== Mycoplasma gallisepticum nucleoid fraction versus whole-cell lysate in logarithmic growth (rows 1–193 of 386) ==

Mycoplasma gallisepticum is a wall-less avian respiratory pathogen with a much-reduced genome and few DNA-binding proteins. Cultures were synchronised by a 9-hour starvation period and then fed with yeast extract, horse serum and glucose. Cells were harvested in logarithmic phase at 26 hours. Nucleoids, the compacted chromosome with its bound proteins, were released with detergent and collected from a sucrose density gradient, then compared with whole-cell lysate from the same phase.

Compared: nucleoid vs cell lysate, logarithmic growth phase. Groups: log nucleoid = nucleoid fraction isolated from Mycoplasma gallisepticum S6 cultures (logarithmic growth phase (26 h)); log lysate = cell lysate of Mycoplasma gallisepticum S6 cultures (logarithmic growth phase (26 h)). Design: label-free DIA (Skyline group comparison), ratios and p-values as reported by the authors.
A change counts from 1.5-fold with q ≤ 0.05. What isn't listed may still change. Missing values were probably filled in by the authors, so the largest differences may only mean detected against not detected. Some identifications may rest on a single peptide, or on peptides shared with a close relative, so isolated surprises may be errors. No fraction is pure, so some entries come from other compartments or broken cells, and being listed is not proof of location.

Of 613 proteins tested, 285 were higher and 101 lower in “log nucleoid” than in “log lysate”.

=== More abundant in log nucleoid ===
Symbol	Accession	Description	Fold
rpmH	A0A0F6CJR6	50S ribosomal protein L34	25×
rpsU	A0A0F6CKI3	30S ribosomal protein S21	18×
rpsT	A0A0F6CK21	30S ribosomal protein S20	17×
GCW_02390	A0A0F6CKS1	VlhA.1.01 variable lipoprotein family protein	17×
rpmF	A0A0F6CK42	50S ribosomal protein L32	13×
GCW_92794	A0A0F6CM12	N-acetylmuramoyl-L-alanine amidase	10×
rpsL	A0A0F6CL25	30S ribosomal protein S12	8.7×
GCW_90877	A0A0F6CLV2	Subfamily of the multidrug and toxic compound extrusion (MATE)-like proteins similar to MepA	7.1×
GCW_00685	A0A0F6CK19	Peptidase U32	6.6×
GCW_03135	A0A0F6CL40	Cytadherence high molecular weight protein 1	6.4×
rpmI	A0A0F6CKL9	50S ribosomal protein L35	6.4×
rpsE	A0A0F6CJX1	30S ribosomal protein S5	6×
eno	A0A0F6CKZ5	Enolase	6×
GCW_01025	A0A0F6CK65	Uncharacterized protein	6×
rpmG	A0A0F6CKU2	50S ribosomal protein L33	5.9×
rpoD	A0A0F6CKP3	RNA polymerase sigma factor SigA	5.8×
topJ	A0A0F6CM14	EAGR-box protein, DnaJ-like protein, may be involved in terminal organelle assembly	5.8×
GCW_03120	A0A0F6CL37	Haloacid dehalogenase	5.7×
GCW_01555	A0A0F6CKE2	HAD family hydrolase	5.5×
hlp2	A0A0F6CKJ0	Cytadherence high molecular weight protein 2	5.4×
uvrD	A0A0F6CLZ0	DNA helicase	5.3×
hup_1	A0A0F6CK37	Histone-like DNA-binding superfamily protein	5.3×
rplO	A0A0F6CJX2	50S ribosomal protein L15	5.2×
GCW_01600	A0A0F6CKF0	Nitrogen fixation protein NifU	5.1×
GCW_91852	A0A0F6CLX7	Uncharacterized protein	5.1×
GCW_02075	A0A0F6CKM5	Ribosomal processing cysteine protease Prp	5×
hlp3	A0A0F6CK66	Cytadherence high molecular weight protein 3	5×
gapA	A0A0F6CK69	Adhesin	5×
lepA	A0A0F6CL42	Elongation factor 4	5×
GCW_01885	A0A0F6CKJ8	Chromosome segregation ATPase Smc	5×
GCW_93852	A0A0F6CM38	Uncharacterized protein	4.9×
GCW_00700	A0A0F6CK22	Putative inner membrane peptidase	4.8×
arcA_2	A0A0F6CKU3	Arginine deiminase	4.8×
GCW_01845	A0A0F6CKJ1	Cytadherence-associated protein	4.8×
rpoA	A0A0F6CLB1	DNA-directed RNA polymerase subunit alpha	4.7×
cpsG	A0A0F6CL69	Phosphohexomutase/phosphomannomutase	4.7×
GCW_00550	A0A0F6CJZ9	Multidrug ABC transporter ATP-binding protein	4.6×
GCW_02835	A0A0F6CKZ3	N-acetyltransferase domain-containing protein	4.5×
rpoB	A0A0F6CK97	DNA-directed RNA polymerase subunit beta	4.5×
GCW_01795	A0A0F6CKI2	Uncharacterized protein	4.4×
GCW_01415	A0A0F6CKC5	Uncharacterized protein	4.4×
GCW_03155	A0A0F6CL44	DUF1600 domain-containing protein	4.3×
rnc	A0A0F6CM11	Ribonuclease 3	4.3×
GCW_03660	A0A0F6CLD4	ATP synthase gamma chain	4.3×
GCW_03070	A0A0F6CL28	DUF31 domain-containing protein	4.3×
argS	A0A0F6CJS0	Arginine--tRNA ligase	4.2×
crmA	A0A0F6CK70	Cytadherence protein A	4.2×
spoU	A0A0F6CKY9	rRNA methyltransferase	4.2×
rpoC	A0A0F6CK98	DNA-directed RNA polymerase subunit beta'	4.1×
csdB	A0A0F6CKE9	Cysteine desulfurase	4.1×
folD	A0A0F6CLI7	Bifunctional protein FolD	4.1×
GCW_00790	A0A0F6CK34	Translation factor/ribosome maturation factor	4×
GCW_03160	A0A0F6CL45	DUF1600 domain-containing protein	4×
rbgA	A0A0F6CLA5	Ribosome biogenesis GTPase A	4×
vlhA	A0A0F6CLZ8	Mycoplasma hemagglutinin VlhA	4×
hup_2	A0A0F6CKR5	Histone-like DNA-binding superfamily protein	4×
clpB	A0A0F6CKY4	ClpB chaperone	3.9×
era	A0A0F6CKP7	GTPase Era	3.9×
rpsC	A0A0F6CJW0	30S ribosomal protein S3	3.9×
smc	A0A0F6CLV7	Chromosome partition protein Smc	3.8×
GCW_02370	A0A0F6CLN9	Phage abortive infection protein	3.8×
GCW_00110	A0A0F6CJS7	ABC transporter permease	3.8×
GCW_03380	A0A0F6CL82	Bmp domain-containing protein	3.7×
GCW_02170	A0A0F6CKN9	Nitrogen fixation protein	3.7×
pstA	A0A0F6CJU5	Phosphate transport system permease protein PstA	3.7×
plsX	A0A0F6CKY5	Phosphate acyltransferase	3.6×
GCW_03775	A0A0F6CLF5	Uncharacterized protein	3.6×
GCW_00450	A0A0F6CJY4	mRNA degradation ribonucleases J1/J2	3.6×
GCW_03240	A0A0F6CL59	Glycosyl transferase	3.6×
asnC	A0A0F6CKC1	Asparagine--tRNA ligase	3.6×
plpA	A0A0F6CKI9	Fibronectin-binding protein	3.6×
GCW_93751	A0A0F6CM31	Subtilisin-like serine protease	3.6×
GCW_00585	A0A0F6CK04	Serine protease	3.6×
rpsN	A0A0F6CJW7	30S ribosomal protein S14 type Z	3.5×
rsgA	A0A0F6CLC0	Small ribosomal subunit biogenesis GTPase RsgA	3.5×
GCW_02645	A0A0F6CKV7	GntR family HTH transcriptional regulator	3.5×
dppF	A0A0F6CL02	Peptide ABC transporter ATP-binding protein	3.4×
pepC_1	A0A0F6CKT7	Aminopeptidase	3.4×
GCW_03935	A0A0F6CLH7	Helicase SNF2	3.4×
pepC_2	A0A0F6CKT8	Aminopeptidase	3.4×
rnpA	A0A0F6CJR7	Ribonuclease P protein component	3.4×
GCW_03345	A0A0F6CL78	VlhA.1.06 variable lipoprotein family protein	3.3×
pykF	A0A0F6CKX1	Pyruvate kinase	3.3×
lig	A0A0F6CLH5	DNA ligase	3.3×
ispD	A0A0F6CKC4	2-C-methyl-D-erythritol 4-phosphatecytidylyltransferase	3.3×
GCW_01015	A0A0F6CK63	Single-stranded DNA-binding protein	3.3×
nusB	A0A0F6CKZ9	Transcription termination factor NusB	3.2×
rnj	A0A0F6CJS6	Ribonuclease J	3.2×
GCW_03645	A0A0F6CLD2	Mutator family transposase	3.2×
scpA	A0A0F6CLZ2	Segregation and condensation protein A	3.2×
prsA	A0A0F6CL62	Ribose-phosphate pyrophosphokinase	3.1×
cspR	A0A0F6CKI6	Putative tRNA (cytidine(34)-2'-O)-methyltransferase	3.1×
GCW_01260	A0A0F6CKA1	Uncharacterized protein	3.1×
uvrA	A0A0F6CJY8	UvrABC system protein A	3.1×
GCW_00555	A0A0F6CK00	Aromatic cluster surface protein	3.1×
GCW_02155	A0A0F6CKN6	Glycosyl transferase	3×
GCW_01890	A0A0F6CKJ9	ATP synthase B/B' CF(0)	3×

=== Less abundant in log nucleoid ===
Gene name	Protein id	Protein	Fold
rplL	A0A0F6CK41	50S ribosomal protein L7/L12	16×
mgc2	A0A0F6CK68	p32 adhesin	14×
tuf	A0A0F6CKA9	Elongation factor Tu	14×
gapd	A0A0F6CKH9	Glyceraldehyde-3-phosphate dehydrogenase	13×
rpmA	A0A0F6CKM6	50S ribosomal protein L27	13×
osmC_2	A0A0F6CL19	Peroxyredoxin osmC-like protein	12×
rplK	A0A0F6CLE5	50S ribosomal protein L11	11×
ldh	A0A0F6CJX6	Lactate dehydrogenase	9.3×
fruB	A0A0F6CJT4	Phosphocarrier protein HPr	8.6×
spxA	A0A0F6CL35	Regulatory protein	8.1×
GCW_01630	A0A0F6CKF6	Multidrug ABC transporter permease	7.8×
GCW_01010	A0A0F6CK62	Trigger-factor-like protein, SurA N-terminal domain	7.5×
dppB	A0A0F6CL11	ABC transporter permease	6.9×
frr	A0A0F6CJZ1	Ribosome-recycling factor	6.6×
tsf	A0A0F6CJY9	Elongation factor Ts	6.6×
rplF	A0A0F6CJW9	50S ribosomal protein L6	6.6×
groES	A0A0F6CKX0	10 kDa chaperonin	6.5×
aceF	A0A0F6CKX5	Dihydrolipoamide acetyltransferase component of pyruvate dehydrogenase complex	6.3×
efp	A0A0F6CL01	Elongation factor P	6.1×
trxA_2	A0A0F6CLB6	Thioredoxin	6×
fba	A0A0F6CLE2	Fructose-bisphosphate aldolase	5.8×
rplM	A0A0F6CKG3	50S ribosomal protein L13	5.7×
fusA	A0A0F6CL23	Elongation factor G	5.4×
azoR	A0A0F6CL15	FMN-dependent NADH-azoreductase	5.4×
rplA	A0A0F6CLE6	50S ribosomal protein L1	4.9×
fruA	A0A0F6CLE9	PTS fructose transporter subunit IIABC	4.8×
rplI	A0A0F6CL96	50S ribosomal protein L9	4.8×
acoA	A0A0F6CKX7	Pyruvate dehydrogenase E1 component subunit alpha	4.5×
tig	A0A0F6CKM9	Trigger factor	4.3×
dppC	A0A0F6CL10	Peptide ABC transporter permease	4.3×
rpsP	A0A0F6CLA9	30S ribosomal protein S16	4.1×
acoB	A0A0F6CKX6	Pyruvate dehydrogenase E1 subunit beta	4.1×
GCW_00815	A0A0F6CK38	DUF1951 domain-containing protein	4×
oppA	A0A0F6CL12	Peptide ABC transporter substrate-bindingprotein	4×
GCW_02965	A0A0F6CL13	PDxFFG protein	3.8×
GCW_00965	A0A0F6CK56	Membrane protein	3.7×
GCW_00150	A0A0F6CJT3	Putative conserved protein, contains RING Zn-finger domain	3.7×
GCW_01625	A0A0F6CKF5	Multidrug ABC transporter ATP-binding protein	3.7×
rplJ	A0A0F6CK40	50S ribosomal protein L10	3.5×
ptsG_1	A0A0F6CK29	PTS sugar transporter	3.3×
ung	A0A0F6CL93	Uracil-DNA glycosylase	3.3×
trxA_1	A0A0F6CJY6	Thioredoxin	3.1×
trkA	A0A0F6CKS9	Potassium transporter	3×
glpF	A0A0F6CJS2	Glycerol transporter	2.9×
pgk	A0A0F6CKI0	Phosphoglycerate kinase	2.9×
metG_1	A0A0F6CK47	Methionine--tRNA ligase	2.8×
rplN	A0A0F6CJW4	50S ribosomal protein L14	2.8×
rpoE	A0A0F6CLE1	DNA-directed RNA polymerase subunit delta	2.7×
rpsG	A0A0F6CL24	30S ribosomal protein S7	2.7×
nrdI	A0A0F6CJU9	Protein NrdI	2.7×
atpD_1	A0A0F6CKH5	ATP synthase subunit beta	2.7×
msrA	A0A0F6CLH6	Peptide methionine sulfoxide reductase MsrA	2.5×
GCW_02275	A0A0F6CKQ7	DivIVA domain-containing protein	2.5×
osmC	A0A0F6CKF7	Organic hydroperoxide resistance protein	2.5×
tktA_1	A0A0F6CJT5	Transketolase	2.4×
dnaJ_3	A0A0F6CK48	Molecular chaperone DnaJ	2.4×
GCW_00085	A0A0F6CJS5	Ferritin	2.4×
rplE	A0A0F6CJW6	50S ribosomal protein L5	2.3×
GCW_01230	A0A0F6CK95	Glutamine amidotransferase	2.2×
GCW_03085	A0A0F6CL31	Ion channel protein	2.2×
metG_2	A0A0F6CK50	Methionine--tRNA ligase	2.2×
ptsA	A0A0F6CJY1	Phosphoenolpyruvate-protein phosphotransferase	2.1×
mtn	A0A0F6CLN8	5'-methylthioadenosine nucleosidase	2.1×
gyrB	A0A0F6CLJ6	DNA gyrase subunit B	2.1×
sufC	A0A0F6CKE7	ABC transporter ATP-binding protein	2.1×
potE	A0A0F6CK82	Amino acid permease	2.1×
deoA	A0A0F6CL71	Thymidine phosphorylase	2.1×
gpmI	A0A0F6CL67	2,3-bisphosphoglycerate-independent phosphoglycerate mutase	2.1×
GCW_01970	A0A0F6CKK8	VlhA.5.02 variable lipoprotein family protein	2×
apt	A0A0F6CK78	Adenine phosphoribosyltransferase	2×
lon	A0A0F6CKN0	Lon protease	2×
GCW_00145	A0A0F6CJT2	Dihydroxyacetone kinase	2×
ppnK	A0A0F6CLQ1	NAD kinase	1.9×
upp	A0A0F6CKG6	Uracil phosphoribosyltransferase	1.9×
rpsI	A0A0F6CKG4	30S ribosomal protein S9	1.9×
GCW_03205	A0A0F6CL52	Uncharacterized protein	1.9×
rplP	A0A0F6CJW1	50S ribosomal protein L16	1.8×
grpE	A0A0F6CKK2	Protein GrpE	1.8×
hpt	A0A0F6CJT0	Hypoxanthine phosphoribosyltransferase	1.8×
cbiQ	A0A0F6CL64	ABC transporter permease	1.8×
greA	A0A0F6CK81	Transcription elongation factor GreA	1.8×
GCW_03180	A0A0F6CL48	Uncharacterized protein	1.8×
GCW_03485	A0A0F6CLA2	Mg296 domain-containing protein	1.8×
arcA_1	A0A0F6CKJ6	Arginine deiminase	1.7×
trxB_2	A0A0F6CKV6	Thioredoxin reductase	1.7×
deoC_2	A0A0F6CL72	Deoxyribose-phosphate aldolase	1.7×
GCW_01580	A0A0F6CKE6	Metal-dependent hydrolase	1.7×
fldA	A0A0F6CKI8	Flavodoxin	1.7×
GCW_03850	A0A0F6CLG6	Uncharacterized protein	1.7×
pfkA	A0A0F6CKX2	6-phosphofructokinase	1.7×
rplX	A0A0F6CJW5	50S ribosomal protein L24	1.6×
rplD	A0A0F6CJV5	50S ribosomal protein L4	1.6×
pyrH	A0A0F6CJZ0	Uridylate kinase	1.6×
phoU	A0A0F6CJU7	Phosphate ABC transporter	1.6×
GCW_03440	A0A0F6CL94	Lipoprotein	1.6×
csn1	A0A0F6CLF2	CRISPR-associated endonuclease Cas9	1.6×

The most enriched proteins include small, basic ribosomal proteins (L34, S21, S20, L32) alongside chromosome-handling factors such as the condensin SMC, a histone-like HU-family protein, the housekeeping sigma factor and the UvrD helicase. Abundant cytosolic proteins such as elongation factor Tu, glyceraldehyde-3-phosphate dehydrogenase, lactate dehydrogenase and HPr are depleted. Gradient-isolated nucleoids are a crude fraction, and the enrichment of surface lipoproteins and cytadherence proteins probably reflects membrane material carried along with the chromosome.